Galactokinase 2 (GALK2), Equus caballus

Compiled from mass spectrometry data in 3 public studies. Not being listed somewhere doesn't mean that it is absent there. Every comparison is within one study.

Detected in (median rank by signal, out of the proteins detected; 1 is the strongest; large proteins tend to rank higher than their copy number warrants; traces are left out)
  articular cartilage — #1200 of 3000 (1 study)
  myofibroblasts — #2000 of 3200 (1 study)
  superficial digital flexor tendon — #2500 of 4600 (1 study)
  deep digital flexor tendon — #2600 of 3900 (1 study)